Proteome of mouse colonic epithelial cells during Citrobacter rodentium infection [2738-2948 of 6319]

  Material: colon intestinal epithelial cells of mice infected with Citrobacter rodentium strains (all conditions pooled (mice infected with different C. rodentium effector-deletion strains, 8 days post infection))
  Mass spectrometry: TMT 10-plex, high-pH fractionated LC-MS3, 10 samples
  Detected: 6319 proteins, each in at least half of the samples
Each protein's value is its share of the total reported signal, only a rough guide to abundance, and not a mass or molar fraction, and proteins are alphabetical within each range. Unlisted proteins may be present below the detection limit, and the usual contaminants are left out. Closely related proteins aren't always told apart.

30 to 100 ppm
  Acap2, Arf-GAP with coiled-coil, ANK repeat and PH domain-containing protein 2 [Q6ZQK5]
  Acnat1, Acyl-coenzyme A amino acid N-acyltransferase 1 [A2AKK5]
  Acp3, Prostatic acid phosphatase [Q8CE08]
  Adck1, AarF domain-containing protein kinase 1 [Q9D0L4]
  Adck5, Uncharacterized aarF domain-containing protein kinase 5 [Q80V03]
  Adgre5, Adhesion G protein-coupled receptor E5 [Q9Z0M6]
  Ahcyl2, Putative adenosylhomocysteinase 3 [Q68FL4]
  Anapc1, Anaphase-promoting complex subunit 1 [P53995]
  Ankib1, Ankyrin repeat and IBR domain-containing protein 1 [Q6ZPS6]
  Ankrd17, Ankyrin repeat domain-containing protein 17 [Q99NH0]
  Apoe, Apolipoprotein E [P08226]
  Arhgap17, Rho GTPase-activating protein 17 [Q3UIA2]
  Arhgef1, Rho guanine nucleotide exchange factor 1 [Q61210]
  Arhgef5, Rho guanine nucleotide exchange factor 5 [E9Q7D5]
  Arih1, E3 ubiquitin-protein ligase ARIH1 [Q9Z1K5]
  Arl8b, ADP-ribosylation factor-like protein 8B [Q9CQW2]
  Bach1, Transcription regulator protein BACH1 [P97302]
  Bag2, BAG family molecular chaperone regulator 2 [Q91YN9]
  Bckdk, Branched-chain alpha-ketoacid dehydrogenase kinase [O55028]
  Bet1l, BET1-like protein [O35153]
  Bmal1, Basic helix-loop-helix ARNT-like protein 1 [Q9WTL8]
  Brd2, Bromodomain-containing protein 2 [Q7JJ13]
  Brd8, Bromodomain-containing protein 8 [Q8R3B7]
  C2cd2l, Phospholipid transfer protein C2CD2L [Q80X80]
  C2cd5, C2 domain-containing protein 5 [Q7TPS5]
  Camk1d, Calcium/calmodulin-dependent protein kinase type 1D [Q8BW96]
  Camsap3, Calmodulin-regulated spectrin-associated protein 3 [Q80VC9]
  Card19, Caspase recruitment domain-containing protein 19 [Q9D1I2]
  Cars1, Cysteine--tRNA ligase, cytoplasmic [Q9ER72]
  Cavin1, Caveolae-associated protein 1 [O54724]
  Ccdc134, Coiled-coil domain-containing protein 134 [Q8C7V8]
  Ccdc22, Coiled-coil domain-containing protein 22 [Q9JIG7]
  Cd47, Leukocyte surface antigen CD47 [Q61735]
  Cdx1, Homeobox protein CDX-1 [P18111]
  Cggbp1, CGG triplet repeat-binding protein 1 [Q8BHG9]
  Champ1, Chromosome alignment-maintaining phosphoprotein 1 [Q8K327]
  Chd7, Chromodomain-helicase-DNA-binding protein 7 [A2AJK6]
  Chtop, Chromatin target of PRMT1 protein [Q9CY57]
  Clcn3, H(+)/Cl(-) exchange transporter 3 [P51791]
  Cldn7, Claudin-7 [Q9Z261]
  Clrn3, Clarin-3 [Q8BHH8]
  Cnbp, CCHC-type zinc finger nucleic acid binding protein [P53996]
  Coq8b, Atypical kinase COQ8B, mitochondrial [Q566J8]
  Cryl1, Lambda-crystallin homolog [Q99KP3]
  Cwf19l1, CWF19-like protein 1 [Q8CI33]
  Cwh43, PGAP2-interacting protein [Q91YL7]
  Dcaf13, DDB1- and CUL4-associated factor 13 [Q6PAC3]
  Ddi2, Protein DDI1 homolog 2 [A2ADY9]
  Ddx41, Probable ATP-dependent RNA helicase DDX41 [Q91VN6]
  Ddx47, Probable ATP-dependent RNA helicase DDX47 [Q9CWX9]
  Dennd2d, DENN domain-containing protein 2D [Q91VV4]
  Dis3l2, DIS3-like exonuclease 2 [Q8CI75]
  Ece1, Endothelin-converting enzyme 1 [Q4PZA2]
  Edc3, Enhancer of mRNA-decapping protein 3 [Q8K2D3]
  Ephb3, Ephrin type-B receptor 3 [P54754]
  Ephb4, Ephrin type-B receptor 4 [P54761]
  Erg28, Ergosterol biosynthetic protein 28 homolog [Q9ERY9]
  Etv6, Transcription factor ETV6 [P97360]
  Fam76b, Protein FAM76B [Q80XP8]
  Fga, Fibrinogen alpha chain [E9PV24]
  Fhl2, Four and a half LIM domains protein 2 [O70433]
  Fkbp9, Peptidyl-prolyl cis-trans isomerase FKBP9 [Q9Z247]
  fusA, Elongation factor G [D2TMG0] from Citrobacter rodentium
  Gemin5, Gem-associated protein 5 [Q8BX17]
  Ghitm, Growth hormone-inducible transmembrane protein [Q91VC9]
  Git1, ARF GTPase-activating protein GIT1 [Q68FF6]
  Gnai3, Guanine nucleotide-binding protein G(i) subunit alpha-3 [Q9DC51]
  Gpaa1, GPI-anchor transamidase component GPAA1 [Q9WTK3]
  Gpatch4, G patch domain-containing protein 4 [Q3TFK5]
  Gprc5a, Retinoic acid-induced protein 3 [Q8BHL4]
  Grhpr, Glyoxylate reductase/hydroxypyruvate reductase [Q91Z53]
  Grtp1, Growth hormone-regulated TBC protein 1 [Q9D3N8]
  Grwd1, Glutamate-rich WD repeat-containing protein 1 [Q810D6]
  Gstz1, Maleylacetoacetate isomerase [Q9WVL0]
  Gtf3c4, General transcription factor 3C polypeptide 4 [Q8BMQ2]
  Hexim1, Protein HEXIM1 [Q8R409]
  Htt, Huntingtin [P42859]
  hupA, DNA-binding protein HU-alpha [D2TTF8] from Citrobacter rodentium
  icd, Isocitrate dehydrogenase [D2TUD6] from Citrobacter rodentium
  Ifih1, Interferon-induced helicase C domain-containing protein 1 [Q8R5F7]
  Il10rb, Interleukin-10 receptor subunit beta [Q61190]
  Isoc2a, Isochorismatase domain-containing protein 2A [P85094]
  Kgd4, Alpha-ketoglutarate dehydrogenase component 4 [Q9CQX8]
  Kif13a, Kinesin-like protein KIF13A [Q9EQW7]
  Kifc1, Kinesin-like protein KIFC1 [Q9QWT9]
  Kpna4, Importin subunit alpha-3 [O35343]
  Kpna6, Importin subunit alpha-7 [O35345]
  Kras, GTPase KRas [P32883]
  Lmtk2, Serine/threonine-protein kinase LMTK2 [Q3TYD6]
  Lum, Lumican [P51885]
  Lyrm4, LYR motif-containing protein 4 [Q8K215]
  Mapre1, Microtubule-associated protein RP/EB family member 1 [Q61166]
  Mbd1, Methyl-CpG-binding domain protein 1 [Q9Z2E2]
  Mboat1, Membrane-bound glycerophospholipid O-acyltransferase 1 [Q8BH98]
  mdh, Malate dehydrogenase [D2TNF1] from Citrobacter rodentium
  Med17, Mediator of RNA polymerase II transcription subunit 17 [Q8VCD5]
  Med24, Mediator of RNA polymerase II transcription subunit 24 [Q99K74]
  Mob4, MOB-like protein phocein [Q6PEB6]
  Morf4l1, Mortality factor 4-like protein 1 [P60762]
  Mri1, Methylthioribose-1-phosphate isomerase [Q9CQT1]
  Mrpl14, Large ribosomal subunit protein uL14m [Q9D1I6]
  Mrpl27, Large ribosomal subunit protein bL27m [Q99N92]
  Mrpl54, Large ribosomal subunit protein mL54 [Q9CPW3]
  Mrps10, Small ribosomal subunit protein uS10m [Q80ZK0]
  Mrps18b, Small ribosomal subunit protein mS40 [Q99N84]
  Mrps21, Small ribosomal subunit protein bS21m [P58059]
  Mthfd2, Bifunctional methylenetetrahydrofolate dehydrogenase/cyclohydrolase, mitochondrial [P18155]
  Naa15, N-alpha-acetyltransferase 15, NatA auxiliary subunit [Q80UM3]
  Naprt, Nicotinate phosphoribosyltransferase [Q8CC86]
  Nasp, Nuclear autoantigenic sperm protein [Q99MD9]
  Ncbp3, Nuclear cap-binding protein subunit 3 [Q8BZR9]
  Ndufaf3, NADH dehydrogenase [ubiquinone] 1 alpha subcomplex assembly factor 3 [Q9JKL4]
  Nit1, Deaminated glutathione amidase [Q8VDK1]
  Nme1, Nucleoside diphosphate kinase A [P15532]
  Nostrin, Nostrin [Q6WKZ7]
  Nrdc, Nardilysin [Q8BHG1]
  Oma1, Metalloendopeptidase OMA1, mitochondrial [Q9D8H7]
  Osbpl8, Oxysterol-binding protein-related protein 8 [B9EJ86]
  Otub1, Ubiquitin thioesterase OTUB1 [Q7TQI3]
  Pals1, Protein PALS1 [Q9JLB2]
  Parm1, Prostate androgen-regulated mucin-like protein 1 homolog [Q923D3]
  Parn, Poly(A)-specific ribonuclease PARN [Q8VDG3]
  Pdcd5, Programmed cell death protein 5 [P56812]
  Pde12, 2',5'-phosphodiesterase 12 [Q3TIU4]
  Pdk2, [Pyruvate dehydrogenase (acetyl-transferring)] kinase isozyme 2, mitochondrial [Q9JK42]
  Pfkl, ATP-dependent 6-phosphofructokinase, liver type [P12382]
  Pgrmc2, Membrane-associated progesterone receptor component 2 [Q80UU9]
  Pitpna, Phosphatidylinositol transfer protein alpha isoform [P53810]
  Pnpla8, Calcium-independent phospholipase A2-gamma [Q8K1N1]
  Pold1, DNA polymerase delta catalytic subunit [P52431]
  Polr2d, DNA-directed RNA polymerase II subunit RPB4 [Q9D7M8]
  Polr2e, DNA-directed RNA polymerases I, II, and III subunit RPABC1 [Q80UW8]
  Ppox, Protoporphyrinogen oxidase [P51175]
  Ppp2r5a, Serine/threonine-protein phosphatase 2A 56 kDa regulatory subunit alpha isoform [Q6PD03]
  Ppwd1, Peptidylprolyl isomerase domain and WD repeat-containing protein 1 [Q8CEC6]
  Prkaa2, 5'-AMP-activated protein kinase catalytic subunit alpha-2 [Q8BRK8]
  Prkra, Interferon-inducible double-stranded RNA-dependent protein kinase activator A [Q9WTX2]
  Psen1, Presenilin-1 [P49769]
  Psmb1, Proteasome subunit beta type-1 [O09061]
  Psmb3, Proteasome subunit beta type-3 [Q9R1P1]
  Psmb8, Proteasome subunit beta type-8 [P28063]
  Ptpn23, Tyrosine-protein phosphatase non-receptor type 23 [Q6PB44]
  Ptpn6, Tyrosine-protein phosphatase non-receptor type 6 [P29351]
  Ptpn9, Tyrosine-protein phosphatase non-receptor type 9 [O35239]
  Pyurf, Protein preY, mitochondrial [Q9D1C3]
  Q7BHL5, Translocated intimin receptor Tir from Citrobacter rodentium
  Q91V76, Ester hydrolase C11orf54 homolog
  Rab24, Ras-related protein Rab-24 [P35290]
  Rab33b, Ras-related protein Rab-33B [O35963]
  Rab5b, Ras-related protein Rab-5B [P61021]
  Rabac1, Prenylated Rab acceptor protein 1 [Q9Z0S9]
  Rbm12, RNA-binding protein 12 [Q8R4X3]
  Rdh7, Retinol dehydrogenase 7 [O88451]
  Reep5, Receptor expression-enhancing protein 5 [Q60870]
  Reg4, Regenerating islet-derived protein 4 [Q9D8G5]
  Relch, RAB11-binding protein RELCH [Q148V7]
  Rfx1, MHC class II regulatory factor RFX1 [P48377]
  Rheb, GTP-binding protein Rheb [Q921J2]
  Rhoa, Transforming protein RhoA [Q9QUI0]
  Rida, 2-iminobutanoate/2-iminopropanoate deaminase [P52760]
  Rmnd1, Required for meiotic nuclear division protein 1 homolog [Q8CI78]
  Rock1, Rho-associated protein kinase 1 [P70335]
  Rpap3, RNA polymerase II-associated protein 3 [Q9D706]
  Rpf2, Ribosome production factor 2 homolog [Q9JJ80]
  Rpl7l1, Large ribosomal subunit protein uL30-like 1 [Q9D8M4]
  Rps15, Small ribosomal subunit protein uS19 [P62843]
  Rps28, Small ribosomal subunit protein eS28 [P62858]
  Rragc, Ras-related GTP-binding protein C [Q99K70]
  Saa1, Serum amyloid A-1 protein [P05366]
  Scpep1, Retinoid-inducible serine carboxypeptidase [Q920A5]
  Sdcbp2, Syntenin-2 [Q99JZ0]
  Sdhaf4, Succinate dehydrogenase assembly factor 4, mitochondrial [Q8BTE0]
  Sec11a, Signal peptidase complex catalytic subunit SEC11A [Q9R0P6]
  Sgpp1, Sphingosine-1-phosphate phosphatase 1 [Q9JI99]
  Sil1, Nucleotide exchange factor SIL1 [Q9EPK6]
  Slc17a9, Voltage-gated purine nucleotide uniporter SLC17A9 [Q8VCL5]
  Slc35a3, UDP-N-acetylglucosamine transporter [Q8R1T4]
  Smpdl3a, Cyclic GMP-AMP phosphodiesterase SMPDL3A [P70158]
  Snrpd1, Small nuclear ribonucleoprotein Sm D1 [P62315]
  Sowahc, Ankyrin repeat domain-containing protein SOWAHC [Q8C0J6]
  Spag9, C-Jun-amino-terminal kinase-interacting protein 4 [Q58A65]
  Stk10, Serine/threonine-protein kinase 10 [O55098]
  Strip1, Striatin-interacting protein 1 [Q8C079]
  Suox, Sulfite oxidase, mitochondrial [Q8R086]
  Surf1, Surfeit locus protein 1 [P09925]
  Taf1, Transcription initiation factor TFIID subunit 1 [Q80UV9]
  Timm8a1, Mitochondrial import inner membrane translocase subunit Tim8 A [Q9WVA2]
  Tmem45b, Transmembrane protein 45B [Q8VCZ2]
  Tomm20, Mitochondrial import receptor subunit TOM20 homolog [Q9DCC8]
  Traf4, TNF receptor-associated factor 4 [Q61382]
  Trim14, Tripartite motif-containing protein 14 [Q8BVW3]
  Trim33, E3 ubiquitin-protein ligase TRIM33 [Q99PP7]
  tsf, Elongation factor Ts [D2TI57] from Citrobacter rodentium
  Tspan15, Tetraspanin-15 [F7BWT7]
  Txnrd1, Thioredoxin reductase 1, cytoplasmic [Q9JMH6]
  Tyk2, Non-receptor tyrosine-protein kinase TYK2 [Q9R117]
  Uba6, Ubiquitin-like modifier-activating enzyme 6 [Q8C7R4]
  Ube4a, Ubiquitin conjugation factor E4 A [E9Q735]
  Ubqln1, Ubiquilin-1 [Q8R317]
  Ugt1a6, UDP-glucuronosyltransferase 1A6 [Q64435]
  Use1, Vesicle transport protein USE1 [Q9CQ56]
  Usp4, Ubiquitin carboxyl-terminal hydrolase 4 [P35123]
  Usp43, Ubiquitin carboxyl-terminal hydrolase 43 [Q8BUM9]
  Utp11, Probable U3 small nucleolar RNA-associated protein 11 [Q9CZJ1]
  Utp6, U3 small nucleolar RNA-associated protein 6 homolog [Q8VCY6]
  Vps35l, VPS35 endosomal protein-sorting factor-like [Q8BWQ6]
  Vsig10, V-set and immunoglobulin domain-containing protein 10 [D3YX43]
  Ybx3, Y-box-binding protein 3 [Q9JKB3]
  Yes1, Tyrosine-protein kinase Yes [Q04736]
  Yipf3, Protein YIPF3 [Q3UDR8]
  Znf207, BUB3-interacting and GLEBS motif-containing protein ZNF207 [Q9JMD0]